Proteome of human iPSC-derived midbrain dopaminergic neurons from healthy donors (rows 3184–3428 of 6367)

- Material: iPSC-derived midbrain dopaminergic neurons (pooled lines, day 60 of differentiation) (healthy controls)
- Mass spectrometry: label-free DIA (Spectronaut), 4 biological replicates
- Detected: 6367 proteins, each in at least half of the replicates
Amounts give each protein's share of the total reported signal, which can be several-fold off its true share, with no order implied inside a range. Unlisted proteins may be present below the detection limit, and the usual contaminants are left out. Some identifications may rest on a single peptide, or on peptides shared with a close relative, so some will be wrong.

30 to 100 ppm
ABHD17B (Alpha/beta hydrolase domain-containing protein 17B); ABHD6 (Monoacylglycerol lipase ABHD6); ADO (2-aminoethanethiol dioxygenase); AGPAT4 (1-acyl-sn-glycerol-3-phosphate acyltransferase delta); AKT1 (RAC-alpha serine/threonine-protein kinase); AKT1S1 (Proline-rich AKT1 substrate 1); ANO10 (Anoctamin-10); ANXA4 (Annexin A4); AP3B2 (AP-3 complex subunit beta-2); APIP (Methylthioribulose-1-phosphate dehydratase); ARFIP2 (Arfaptin-2); ASDURF (ASNSD1 upstream open reading frame protein); ASPN (Asporin); ASRGL1 (Isoaspartyl peptidase/L-asparaginase); ATP7A (Copper-transporting ATPase 1); ATXN2 (Ataxin-2); B4GALT5 (Beta-1,4-galactosyltransferase 5); BAD (Bcl2-associated agonist of cell death); BCL2L13 (Bcl-2-like protein 13).
BLOC1S1 (Biogenesis of lysosome-related organelles complex 1 subunit 1); BNIP3L (BCL2/adenovirus E1B 19 kDa protein-interacting protein 3-like); BRCC3 (Lys-63-specific deubiquitinase BRCC36); BSDC1 (BSD domain-containing protein 1); C22orf42 (Uncharacterized protein C22orf42); CAPN6 (Calpain-6); CBARP (Voltage-dependent calcium channel beta subunit-associated regulatory protein); CBS (Cystathionine beta-synthase); CC2D1A (Coiled-coil and C2 domain-containing protein 1A); CCDC90B (Coiled-coil domain-containing protein 90B, mitochondrial); CD34 (Hematopoietic progenitor cell antigen CD34); CD44 (CD44 antigen); CEP41 (Centrosomal protein of 41 kDa); CERS2 (Ceramide synthase 2); CHCHD2 (Coiled-coil-helix-coiled-coil-helix domain-containing protein 2); CLGN (Calmegin); CLPB (Mitochondrial disaggregase); CNOT9 (CCR4-NOT transcription complex subunit 9); COA4 (Cytochrome c oxidase assembly factor 4 homolog, mitochondrial).
COA7 (Cytochrome c oxidase assembly factor 7); COMMD1 (COMM domain-containing protein 1); COMMD2 (COMM domain-containing protein 2); COMMD5 (COMM domain-containing protein 5); COQ6 (Ubiquinone biosynthesis monooxygenase COQ6, mitochondrial); CORO2B (Coronin-2B); CPQ (Carboxypeptidase Q); CRACD (Capping protein-inhibiting regulator of actin dynamics); CRBN (Protein cereblon); CREB1 (Cyclic AMP-responsive element-binding protein 1); CYGB (Cytoglobin); CYHR1 (Cysteine and histidine-rich protein 1); CYP1B1 (Cytochrome P450 1B1); DCTN6 (Dynactin subunit 6); DGLUCY (D-glutamate cyclase, mitochondrial); DLG2 (Disks large homolog 2); DMXL2 (DmX-like protein 2); DNAJB2 (DnaJ homolog subfamily B member 2); DNER (Delta and Notch-like epidermal growth factor-related receptor).
DPAGT1 (UDP-N-acetylglucosamine--dolichyl-phosphate N-acetylglucosaminephosphotransferase); DPY30 (Protein dpy-30 homolog); EHD3 (EH domain-containing protein 3); ELOVL4 (Very long chain fatty acid elongase 4); ELP1 (Elongator complex protein 1); ELP3 (Elongator complex protein 3); EMC10 (ER membrane protein complex subunit 10); ERCC4 (DNA repair endonuclease XPF); FAM120A (Constitutive coactivator of PPAR-gamma-like protein 1); FAM74A1 (Protein FAM74A1); FBXO41 (F-box only protein 41); FDXR (NADPH:adrenodoxin oxidoreductase, mitochondrial); FIP1L1 (Pre-mRNA 3'-end-processing factor FIP1); FKBP14 (Peptidyl-prolyl cis-trans isomerase FKBP14); FNDC3B (Fibronectin type III domain-containing protein 3B); FNTB (Protein farnesyltransferase subunit beta); GABRA3 (Gamma-aminobutyric acid receptor subunit alpha-3); GDPD1 (Lysophospholipase D GDPD1); GEM (GTP-binding protein GEM).
GJA1 (Gap junction alpha-1 protein); GLIPR2 (Golgi-associated plant pathogenesis-related protein 1); GNB5 (Guanine nucleotide-binding protein subunit beta-5); GON7 (EKC/KEOPS complex subunit GON7); GPR107 (Protein GPR107); GRAMD1A (Protein Aster-A); GRSF1 (G-rich sequence factor 1); GRWD1 (Glutamate-rich WD repeat-containing protein 1); GSTM1 (Glutathione S-transferase Mu 1); HDAC4 (Histone deacetylase 4); HMGN1 (Non-histone chromosomal protein HMG-14); HRH4 (Histamine H4 receptor); HS2ST1 (Heparan sulfate 2-O-sulfotransferase 1); HTRA2 (Serine protease HTRA2, mitochondrial); ILKAP (Integrin-linked kinase-associated serine/threonine phosphatase 2C); IQSEC2 (IQ motif and SEC7 domain-containing protein 2); ISCA2 (Iron-sulfur cluster assembly 2 homolog, mitochondrial); ISCU (Iron-sulfur cluster assembly enzyme ISCU); JCHAIN (Immunoglobulin J chain).
KIFAP3 (Kinesin-associated protein 3); KIFBP (KIF-binding protein); KLC4 (Kinesin light chain 4); KPNA2 (Importin subunit alpha-1); LARS2 (Leucine--tRNA ligase, mitochondrial); LDAH (Lipid droplet-associated hydrolase); LDB1 (LIM domain-binding protein 1); LHPP (Phospholysine phosphohistidine inorganic pyrophosphate phosphatase); LRBA (Lipopolysaccharide-responsive and beige-like anchor protein); LRCH3 (DISP complex protein LRCH3); LZTFL1 (Leucine zipper transcription factor-like protein 1); MACROD2 (ADP-ribose glycohydrolase MACROD2); MATN2 (Matrilin-2); MB21D2 (Nucleotidyltransferase MB21D2); MCM5 (DNA replication licensing factor MCM5); MRPL11 (Large ribosomal subunit protein uL11m); MRPL38 (Large ribosomal subunit protein mL38); MRPL40 (Large ribosomal subunit protein mL40); MRPL41 (Large ribosomal subunit protein mL41).
MRPL53 (Large ribosomal subunit protein mL53); MRPL54 (Large ribosomal subunit protein mL54); MRPL9 (Large ribosomal subunit protein bL9m); MSH6 (DNA mismatch repair protein Msh6); MTMR6 (Phosphatidylinositol-3,5-bisphosphate 3-phosphatase MTMR6); MTREX (Exosome RNA helicase MTR4); MYH14 (Myosin-14); NACAD (NAC-alpha domain-containing protein 1); NCK1 (SH2/SH3 adapter protein NCK1); NDUFB1 (NADH dehydrogenase [ubiquinone] 1 beta subcomplex subunit 1); NEBL (Nebulette); NECAP2 (Adaptin ear-binding coat-associated protein 2); NECTIN3 (Nectin-3); NEFH (Neurofilament heavy polypeptide); NIBAN1 (Protein Niban 1); NISCH (Nischarin); NLGN3 (Neuroligin-3); NPC1 (NPC intracellular cholesterol transporter 1); NPDC1 (Neural proliferation differentiation and control protein 1).
NUDCD1 (NudC domain-containing protein 1); NUDT16 (U8 snoRNA-decapping enzyme); OTUD6B (Deubiquitinase OTUD6B); OTULIN (Ubiquitin thioesterase otulin); P4HA3 (Prolyl 4-hydroxylase subunit alpha-3); PBX1 (Pre-B-cell leukemia transcription factor 1); PDE10A (cAMP and cAMP-inhibited cGMP 3',5'-cyclic phosphodiesterase 10A); PDP1 ([Pyruvate dehydrogenase [acetyl-transferring]]-phosphatase 1, mitochondrial); PI15 (Peptidase inhibitor 15); PICK1 (PRKCA-binding protein); PIKFYVE (1-phosphatidylinositol 3-phosphate 5-kinase); PITPNM1 (Membrane-associated phosphatidylinositol transfer protein 1); PLEKHA1 (Pleckstrin homology domain-containing family A member 1); PLXNA4 (Plexin-A4); POFUT2 (GDP-fucose protein O-fucosyltransferase 2); POLR2B (DNA-directed RNA polymerase II subunit RPB2); POLR2E (DNA-directed RNA polymerases I, II, and III subunit RPABC1); POMC (Pro-opiomelanocortin); PPIF (Peptidyl-prolyl cis-trans isomerase F, mitochondrial).
PPM1L (Protein phosphatase 1L); PROS1 (Vitamin K-dependent protein S); PRPF6 (Pre-mRNA-processing factor 6); PRRC2C (Protein PRRC2C); PRRX1 (Paired mesoderm homeobox protein 1); PSPH (Phosphoserine phosphatase); PURA (Transcriptional activator protein Pur-alpha); PYURF (Protein preY, mitochondrial); Q6ZSR9 (Uncharacterized protein FLJ45252); QRICH1 (Transcriptional regulator QRICH1); RAB24 (Ras-related protein Rab-24); RAB30 (Ras-related protein Rab-30); RABL3 (Rab-like protein 3); RALBP1 (RalA-binding protein 1); RAP1GAP (Rap1 GTPase-activating protein 1); RBM10 (RNA-binding protein 10); RBSN (Rabenosyn-5); RCC1 (Regulator of chromosome condensation); RELA (Transcription factor p65).
RELCH (RAB11-binding protein RELCH); RGS7 (Regulator of G-protein signaling 7); RNF11 (RING finger protein 11); RNF126 (E3 ubiquitin-protein ligase RNF126); ROCK2 (Rho-associated protein kinase 2); RPL19 (Large ribosomal subunit protein eL19); SAFB (Scaffold attachment factor B1); SAP18 (Histone deacetylase complex subunit SAP18); SART1 (U4/U6.U5 tri-snRNP-associated protein 1); SAT2 (Thialysine N-epsilon-acetyltransferase); SCRN2 (Secernin-2); SDC1 (Syndecan-1); SEC23B (Protein transport protein Sec23B); SEH1L (Nucleoporin SEH1); SEMA4D (Semaphorin-4D); SFT2D2 (Vesicle transport protein SFT2B); SH3GL2 (Endophilin-A1); SHISA4 (Protein shisa-4); SHPK (Sedoheptulokinase).
SIRT3 (NAD-dependent protein deacetylase sirtuin-3, mitochondrial); SLC27A2 (Long-chain fatty acid transport protein 2); SLC30A1 (Proton-coupled zinc antiporter SLC30A1); SMN1 (Survival motor neuron protein); SMPD1 (Sphingomyelin phosphodiesterase); SPAG7 (Sperm-associated antigen 7); SPANXN4 (Sperm protein associated with the nucleus on the X chromosome N4); SPATS2L (SPATS2-like protein); SPINT2 (Kunitz-type protease inhibitor 2); SPRYD7 (SPRY domain-containing protein 7); SQLE (Squalene monooxygenase); SRCIN1 (SRC kinase signaling inhibitor 1); ST6GALNAC3 (Alpha-N-acetylgalactosaminide alpha-2,6-sialyltransferase 3); STAMBP (STAM-binding protein); STARD3NL (STARD3 N-terminal-like protein); STAT6 (Signal transducer and activator of transcription 6); STX16 (Syntaxin-16); SWAP70 (Switch-associated protein 70); SYNE1 (Nesprin-1).
SZRD1 (SUZ RNA-binding domain-containing); TAMM41 (Phosphatidate cytidylyltransferase, mitochondrial); TANC2 (Protein TANC2); TBC1D2B (TBC1 domain family member 2B); TBC1D5 (TBC1 domain family member 5); TBCC (Tubulin-specific chaperone C); TCEAL3 (Transcription elongation factor A protein-like 3); TEX264 (Testis-expressed protein 264); TIMM8B (Mitochondrial import inner membrane translocase subunit Tim8 B); TJP1 (Tight junction protein 1); TKFC (Triokinase/FMN cyclase); TMBIM6 (Bax inhibitor 1); TMEM254 (Transmembrane protein 254); TMEM9 (Proton-transporting V-type ATPase complex assembly regulator TMEM9); TNNC1 (Troponin C, slow skeletal and cardiac muscles); TOR1A (Torsin-1A); TOR1AIP2 (Torsin-1A-interacting protein 2); TPD52L1 (Tumor protein D53); TRAPPC2L (Trafficking protein particle complex subunit 2-like protein).
TRIM32 (E3 ubiquitin-protein ligase TRIM32); TRIOBP (TRIO and F-actin-binding protein); TRIP10 (Cdc42-interacting protein 4); UBE2G1 (Ubiquitin-conjugating enzyme E2 G1); UBE2H (Ubiquitin-conjugating enzyme E2 H); UBXN4 (UBX domain-containing protein 4); URM1 (Ubiquitin-related modifier 1); VPS11 (Vacuolar protein sorting-associated protein 11 homolog); VPS51 (Vacuolar protein sorting-associated protein 51 homolog); WASHC3 (WASH complex subunit 3); WASHC4 (WASH complex subunit 4); WASHC5 (WASH complex subunit 5); XRCC1 (DNA repair protein XRCC1); YBX3 (Y-box-binding protein 3); YIPF4 (Protein YIPF4); YIPF5 (Protein YIPF5); ZNF185 (Zinc finger protein 185).